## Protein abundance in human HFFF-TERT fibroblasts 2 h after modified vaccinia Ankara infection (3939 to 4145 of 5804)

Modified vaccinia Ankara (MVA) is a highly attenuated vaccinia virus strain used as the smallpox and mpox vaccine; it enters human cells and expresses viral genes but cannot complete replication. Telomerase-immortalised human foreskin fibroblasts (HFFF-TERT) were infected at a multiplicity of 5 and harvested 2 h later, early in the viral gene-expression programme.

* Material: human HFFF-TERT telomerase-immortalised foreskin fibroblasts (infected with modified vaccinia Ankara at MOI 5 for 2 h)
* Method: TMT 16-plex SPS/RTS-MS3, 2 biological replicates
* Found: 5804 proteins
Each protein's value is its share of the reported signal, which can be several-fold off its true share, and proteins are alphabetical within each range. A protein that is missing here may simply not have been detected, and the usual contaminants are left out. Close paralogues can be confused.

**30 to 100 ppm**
* AAR2 (Protein AAR2 homolog) [Q9Y312]
* ADPGK (ADP-dependent glucokinase) [Q9BRR6]
* AK4 (Adenylate kinase 4, mitochondrial) [P27144]
* AKAP12 (A-kinase anchor protein 12) [Q02952]
* ALG2 (Alpha-1,3/1,6-mannosyltransferase ALG2) [Q9H553]
* AP1S2 (AP-1 complex subunit sigma-2) [P56377]
* ARL6IP1 (ADP-ribosylation factor-like protein 6-interacting protein 1) [Q15041]
* ARMCX2 (Armadillo repeat-containing X-linked protein 2) [Q7L311]
* ASPM (Abnormal spindle-like microcephaly-associated protein) [Q8IZT6]
* ATE1 (Arginyl-tRNA--protein transferase 1) [O95260]
* ATP1B1 (Sodium/potassium-transporting ATPase subunit beta-1) [P05026]
* ATP2C1 (Calcium-transporting ATPase type 2C member 1) [P98194]
* B2M (Beta-2-microglobulin) [P61769]
* BLOC1S6 (Biogenesis of lysosome-related organelles complex 1 subunit 6) [Q9UL45]
* BRWD1 (Bromodomain and WD repeat-containing protein 1) [Q9NSI6]
* C11orf98 (Uncharacterized protein C11orf98) [E9PRG8]
* C12orf57 (Protein C10) [Q99622]
* CAB39L (Calcium-binding protein 39-like) [Q9H9S4]
* CASK (Peripheral plasma membrane protein CASK) [O14936]
* CCM2 (Cerebral cavernous malformations 2 protein) [Q9BSQ5]
* CCPG1 (Cell cycle progression protein 1) [Q9ULG6]
* CCZ1B (Vacuolar fusion protein CCZ1 homolog B) [P86790]
* CDC42EP1 (Cdc42 effector protein 1) [Q00587]
* CDK16 (Cyclin-dependent kinase 16) [Q00536]
* CDK6 (Cyclin-dependent kinase 6) [Q00534]
* CDKAL1 (Threonylcarbamoyladenosine tRNA methylthiotransferase) [Q5VV42]
* CEP131 (Centrosomal protein of 131 kDa) [Q9UPN4]
* CEP63 (Centrosomal protein of 63 kDa) [Q96MT8]
* CEPT1 (Choline/ethanolaminephosphotransferase 1) [Q9Y6K0]
* CHD6 (Chromodomain-helicase-DNA-binding protein 6) [Q8TD26]
* CHTOP (Chromatin target of PRMT1 protein) [Q9Y3Y2]
* CNOT10 (CCR4-NOT transcription complex subunit 10) [Q9H9A5]
* CNOT7 (CCR4-NOT transcription complex subunit 7) [Q9UIV1]
* COX7C (Cytochrome c oxidase subunit 7C, mitochondrial) [P15954]
* CTDSPL2 (CTD small phosphatase-like protein 2) [Q05D32]
* CTSK (Cathepsin K) [P43235]
* CTSL (Procathepsin L) [P07711]
* CTU2 (Cytoplasmic tRNA 2-thiolation protein 2) [Q2VPK5]
* CYC1 (Cytochrome c1, heme protein, mitochondrial) [P08574]
* DAB2IP (Disabled homolog 2-interacting protein) [Q5VWQ8]
* DAPK3 (Death-associated protein kinase 3) [O43293]
* DCAF11 (DDB1- and CUL4-associated factor 11) [Q8TEB1]
* DCTPP1 (dCTP pyrophosphatase 1) [Q9H773]
* DDX19A (ATP-dependent RNA helicase DDX19A) [Q9NUU7]
* DHCR7 (7-dehydrocholesterol reductase) [Q9UBM7]
* DHRS7B (Dehydrogenase/reductase SDR family member 7B) [Q6IAN0]
* DLG1 (Disks large homolog 1) [Q12959]
* DMAC2L (ATP synthase subunit s, mitochondrial) [Q99766]
* DNAH17 (Dynein axonemal heavy chain 17) [Q9UFH2]
* DNAJC6 (Auxilin) [O75061]
* DNTTIP1 (Deoxynucleotidyltransferase terminal-interacting protein 1) [Q9H147]
* DSN1 (Kinetochore-associated protein DSN1 homolog) [Q9H410]
* DUS2 (tRNA-dihydrouridine(20) synthase [NAD(P)+]-like) [Q9NX74]
* EIF4ENIF1 (Eukaryotic translation initiation factor 4E transporter) [Q9NRA8]
* ELAVL4 (ELAV-like protein 4) [P26378]
* ERCC5 (DNA excision repair protein ERCC-5) [P28715]
* ERGIC1 (Endoplasmic reticulum-Golgi intermediate compartment protein 1) [Q969X5]
* FAM120C (Constitutive coactivator of PPAR-gamma-like protein 2) [Q9NX05]
* FAM20B (Glycosaminoglycan xylosylkinase) [O75063]
* FIGNL1 (Fidgetin-like protein 1) [Q6PIW4]
* FKBP1A (Peptidyl-prolyl cis-trans isomerase FKBP1A) [P62942]
* FMN2 (Formin-2) [Q9NZ56]
* FRG1 (Protein FRG1) [Q14331]
* FUNDC2 (FUN14 domain-containing protein 2) [Q9BWH2]
* GEMIN6 (Gem-associated protein 6) [Q8WXD5]
* GID8 (Glucose-induced degradation protein 8 homolog) [Q9NWU2]
* GLCE (D-glucuronyl C5-epimerase) [O94923]
* GMPPB (Mannose-1-phosphate guanylyltransferase catalytic subunit beta) [Q9Y5P6]
* GOSR1 (Golgi SNAP receptor complex member 1) [O95249]
* GPCPD1 (Glycerophosphocholine phosphodiesterase GPCPD1) [Q9NPB8]
* GPD1L (Glycerol-3-phosphate dehydrogenase 1-like protein) [Q8N335]
* GPX1 (Glutathione peroxidase 1) [P07203]
* GRAMD2B (GRAM domain-containing protein 2B) [Q96HH9]
* GSDMD (Gasdermin-D) [P57764]
* GTF2H3 (General transcription factor IIH subunit 3) [Q13889]
* GTF3C2 (General transcription factor 3C polypeptide 2) [Q8WUA4]
* GTSE1 (G2 and S phase-expressed protein 1) [Q9NYZ3]
* HDHD2 (Haloacid dehalogenase-like hydrolase domain-containing protein 2) [Q9H0R4]
* HELZ (Probable helicase with zinc finger domain) [P42694]
* HUS1 (Checkpoint protein HUS1) [O60921]
* IAH1 (Isoamyl acetate-hydrolyzing esterase 1 homolog) [Q2TAA2]
* ISCU (Iron-sulfur cluster assembly enzyme ISCU) [Q9H1K1]
* ITGA11 (Integrin alpha-11) [Q9UKX5]
* ITPR2 (Inositol 1,4,5-trisphosphate-gated calcium channel ITPR2) [Q14571]
* KIN (DNA/RNA-binding protein KIN17) [O60870]
* LAMTOR3 (Ragulator complex protein LAMTOR3) [Q9UHA4]
* LIMS2 (LIM and senescent cell antigen-like-containing domain protein 2) [Q7Z4I7]
* LONP2 (Lon protease homolog 2, peroxisomal) [Q86WA8]
* LSM8 (U6 snRNA-associated Sm-like protein LSm8) [O95777]
* LTBP1 (Latent-transforming growth factor beta-binding protein 1) [Q14766]
* LYSMD1 (LysM and putative peptidoglycan-binding domain-containing protein 1) [Q96S90]
* LZTFL1 (Leucine zipper transcription factor-like protein 1) [Q9NQ48]
* MAD2L1 (Mitotic spindle assembly checkpoint protein MAD2A) [Q13257]
* MCUR1 (Mitochondrial calcium uniporter regulator 1) [Q96AQ8]
* MED1 (Mediator of RNA polymerase II transcription subunit 1) [Q15648]
* MINDY3 (Ubiquitin carboxyl-terminal hydrolase MINDY-3) [Q9H8M7]
* MKRN2 (E3 ubiquitin-protein ligase makorin-2) [Q9H000]
* MNAT1 (CDK-activating kinase assembly factor MAT1) [P51948]
* MOB4 (MOB-like protein phocein) [Q9Y3A3]
* MRPL16 (Large ribosomal subunit protein uL16m) [Q9NX20]
* MRPL23 (Large ribosomal subunit protein uL23m) [Q16540]
* MRPL43 (Large ribosomal subunit protein mL43) [Q8N983]
* MSI1 (RNA-binding protein Musashi homolog 1) [O43347]
* MSRA (Mitochondrial peptide methionine sulfoxide reductase) [Q9UJ68]
* MTHFS (5-formyltetrahydrofolate cyclo-ligase) [P49914]
* MTMR6 (Phosphatidylinositol-3,5-bisphosphate 3-phosphatase MTMR6) [Q9Y217]
* MTMR9 (Myotubularin-related protein 9) [Q96QG7]
* MTSS2 (Protein MTSS 2) [Q765P7]
* MYD88 (Myeloid differentiation primary response protein MyD88) [Q99836]
* MZT2A (Mitotic-spindle organizing protein 2A) [Q6P582]
* NARS2 (Asparaginyl-tRNA synthetase) [Q96I59]
* NAT1 (Arylamine N-acetyltransferase 1) [P18440]
* NAXD (ATP-dependent (S)-NAD(P)H-hydrate dehydratase) [Q8IW45]
* NDUFC2 (NADH dehydrogenase [ubiquinone] 1 subunit C2) [O95298]
* NID2 (Nidogen-2) [Q14112]
* NME7 (Nucleoside diphosphate kinase homolog 7) [Q9Y5B8]
* NMNAT1 (Nicotinamide/nicotinic acid mononucleotide adenylyltransferase 1) [Q9HAN9]
* NOL6 (Nucleolar protein 6) [Q9H6R4]
* NPM3 (Nucleoplasmin-3) [O75607]
* NSD3 (Histone-lysine N-methyltransferase NSD3) [Q9BZ95]
* NTMT1 (N-terminal Xaa-Pro-Lys N-methyltransferase 1) [Q9BV86]
* NUMB (Protein numb homolog) [P49757]
* NUMBL (Numb-like protein) [Q9Y6R0]
* OPG047 (Immune evasion protein OPG047) [O57174] from Vaccinia virus
* OPG094 (Entry-fusion complex protein OPG094) [O57199] from Vaccinia virus
* ORC4 (Origin recognition complex subunit 4) [O43929]
* OSBPL5 (Oxysterol-binding protein-related protein 5) [Q9H0X9]
* PALS2 (Protein PALS2) [Q9NZW5]
* PHACTR4 (Phosphatase and actin regulator 4) [Q8IZ21]
* PI4KA (Phosphatidylinositol 4-kinase alpha) [P42356]
* PINX1 (PIN2/TERF1-interacting telomerase inhibitor 1) [Q96BK5]
* PIP4K2C (Phosphatidylinositol 5-phosphate 4-kinase type-2 gamma) [Q8TBX8]
* PLCD1 (1-phosphatidylinositol 4,5-bisphosphate phosphodiesterase delta-1) [P51178]
* PLEKHA5 (Pleckstrin homology domain-containing family A member 5) [Q9HAU0]
* PPP3CB (Serine/threonine-protein phosphatase 2B catalytic subunit beta isoform) [P16298]
* PRNP (Major prion protein) [P04156]
* PRORP (Mitochondrial ribonuclease P catalytic subunit) [O15091]
* PRPF39 (Pre-mRNA-processing factor 39) [Q86UA1]
* PTPRA (Receptor-type tyrosine-protein phosphatase alpha) [P18433]
* RAB31 (Ras-related protein Rab-31) [Q13636]
* RABGGTB (Geranylgeranyl transferase type-2 subunit beta) [P53611]
* RALBP1 (RalA-binding protein 1) [Q15311]
* RBM15B (Putative RNA-binding protein 15B) [Q8NDT2]
* RBM38 (RNA-binding protein 38) [Q9H0Z9]
* RFLNB (Refilin-B) [Q8N5W9]
* RPE (Ribulose-phosphate 3-epimerase) [Q96AT9]
* RPL26 (Large ribosomal subunit protein uL24) [P61254]
* RPS6KA6 (Ribosomal protein S6 kinase alpha-6) [Q9UK32]
* RPTOR (Regulatory-associated protein of mTOR) [Q8N122]
* RTL8C (Retrotransposon Gag-like protein 8C) [A6ZKI3]
* SAMD4B (Protein Smaug homolog 2) [Q5PRF9]
* SARS2 (Serine--tRNA ligase, mitochondrial) [Q9NP81]
* SBNO1 (Protein strawberry notch homolog 1) [A3KN83]
* SCAF8 (SR-related and CTD-associated factor 8) [Q9UPN6]
* SCFD2 (Sec1 family domain-containing protein 2) [Q8WU76]
* SEMA3C (Semaphorin-3C) [Q99985]
* SETDB1 (Histone-lysine N-methyltransferase SETDB1) [Q15047]
* SETX (Probable helicase senataxin) [Q7Z333]
* SHTN1 (Shootin-1) [A0MZ66]
* SIPA1L3 (Signal-induced proliferation-associated 1-like protein 3) [O60292]
* SIRT6 (NAD-dependent protein deacylase sirtuin-6) [Q8N6T7]
* SKA1 (SKA complex subunit 1) [Q96BD8]
* SLC8A1 (Sodium/calcium exchanger 1) [P32418]
* SLFN11 (Schlafen family member 11) [Q7Z7L1]
* SMARCA2 (SWI/SNF-related matrix-associated actin-dependent regulator of chromatin subfamily A member 2) [P51531]
* SMC6 (Structural maintenance of chromosomes protein 6) [Q96SB8]
* SMG6 (Telomerase-binding protein EST1A) [Q86US8]
* SMURF2 (E3 ubiquitin-protein ligase SMURF2) [Q9HAU4]
* SRPK2 (SRSF protein kinase 2) [P78362]
* SSNA1 (Microtubule nucleation factor SSNA1) [O43805]
* STARD13 (StAR-related lipid transfer protein 13) [Q9Y3M8]
* STX2 (Syntaxin-2) [P32856]
* SYNJ1 (Synaptojanin-1) [O43426]
* TBCEL (Tubulin-specific chaperone cofactor E-like protein) [Q5QJ74]
* TECPR2 (Tectonin beta-propeller repeat-containing protein 2) [O15040]
* TFPI (Tissue factor pathway inhibitor) [P10646]
* TGFBRAP1 (Transforming growth factor-beta receptor-associated protein 1) [Q8WUH2]
* TLE4 (Transducin-like enhancer protein 4) [Q04727]
* TMCO3 (Transmembrane and coiled-coil domain-containing protein 3) [Q6UWJ1]
* TOMM6 (Mitochondrial import receptor subunit TOM6 homolog) [Q96B49]
* TPRKB (EKC/KEOPS complex subunit TPRKB) [Q9Y3C4]
* TRA2A (Transformer-2 protein homolog alpha) [Q13595]
* TRAF5 (TNF receptor-associated factor 5) [O00463]
* TRIM24 (Transcription intermediary factor 1-alpha) [O15164]
* TRO (Trophinin) [Q12816]
* TSEN34 (tRNA-splicing endonuclease subunit Sen34) [Q9BSV6]
* TTI2 (TELO2-interacting protein 2) [Q6NXR4]
* TUT7 (Terminal uridylyltransferase 7) [Q5VYS8]
* TXNIP (Thioredoxin-interacting protein) [Q9H3M7]
* UBA52 (Ubiquitin-ribosomal protein eL40 fusion protein) [P62987]
* UBE2E3 (Ubiquitin-conjugating enzyme E2 E3) [Q969T4]
* UBE2J1 (Ubiquitin-conjugating enzyme E2 J1) [Q9Y385]
* UBE2L6 (Ubiquitin/ISG15-conjugating enzyme E2 L6) [O14933]
* UQCRH (Cytochrome b-c1 complex subunit 6, mitochondrial) [P07919]
* URB2 (Unhealthy ribosome biogenesis protein 2 homolog) [Q14146]
* USP33 (Ubiquitin carboxyl-terminal hydrolase 33) [Q8TEY7]
* VPS28 (Vacuolar protein sorting-associated protein 28 homolog) [Q9UK41]
* VPS37B (Vacuolar protein sorting-associated protein 37B) [Q9H9H4]
* WDR73 (Integrator complex assembly factor WDR73) [Q6P4I2]
* WWC2 (Protein WWC2) [Q6AWC2]
* YES1 (Tyrosine-protein kinase Yes) [P07947]
* YIPF3 (Protein YIPF3) [Q9GZM5]
* YIPF4 (Protein YIPF4) [Q9BSR8]
* ZC3H14 (Zinc finger CCCH domain-containing protein 14) [Q6PJT7]
* ZMYM4 (Zinc finger MYM-type protein 4) [Q5VZL5]
* ZNF318 (Zinc finger protein 318) [Q5VUA4]
* ZNF593 (Zinc finger protein 593) [O00488]